dnaB Replicative DNA helicase, Cupriavidus metallidurans [Q1LLX2]

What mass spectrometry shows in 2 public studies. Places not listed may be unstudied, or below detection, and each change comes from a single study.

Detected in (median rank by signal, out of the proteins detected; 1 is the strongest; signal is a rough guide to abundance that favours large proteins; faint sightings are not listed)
• cultured cells	no. 940 of 1900 (2 studies, 920 to 960)

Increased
• copper ions (2 days) vs untreated, in Cupriavidus metallidurans CH34 cells in mineral water: 3.6x (n=3)
• copper ions (3 days) vs untreated, in Cupriavidus metallidurans CH34 cells in mineral water: 6.3x (n=3)
• copper ions (4 days) vs untreated, in Cupriavidus metallidurans CH34 cells in mineral water: 14x (n=3)